**Tc00.1047053506959.30 Probable eukaryotic initiation factor 4A in Trypanosoma cruzi**

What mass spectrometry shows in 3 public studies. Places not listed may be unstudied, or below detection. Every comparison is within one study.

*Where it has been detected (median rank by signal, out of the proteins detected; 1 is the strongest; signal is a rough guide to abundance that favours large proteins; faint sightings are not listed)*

- cultured cells (Trypanosoma cruzi with Rattus norvegicus)	#47 of 3100 (1 study)
- cultured cells	#62 of 3200 (1 study)
- amastigotes	#82 of 4700 (1 study)
- trypomastigotes	#120 of 3400 (1 study)
- epimastigotes	#350 of 7500 (1 study)

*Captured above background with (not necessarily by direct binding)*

- TcNTF2L pull-down vs untagged control pull-down, in anti-tag pull-downs from Trypanosoma cruzi Dm28c cells: quantified only in NTF2L bait (n=3)